COP9 signalosome complex subunit 8 (B2R8N1), Homo sapiens

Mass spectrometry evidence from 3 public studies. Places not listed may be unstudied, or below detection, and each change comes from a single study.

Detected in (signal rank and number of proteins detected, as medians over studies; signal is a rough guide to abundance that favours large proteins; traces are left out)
craniopharyngioma — rank 2900 of 5300 (1 study)
T2 cells — rank 3000 of 4700 (1 study)

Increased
HSV-1 infection 36 h vs 0 h, in human gingival fibroblasts cultured in vitro: 2.2× (n=3)
HSV-1 infection 48 h vs 0 h, in human gingival fibroblasts cultured in vitro: 1.9× (n=3)
HSV-1 infection 72 h vs 0 h, in human gingival fibroblasts cultured in vitro: 1.9× (n=3)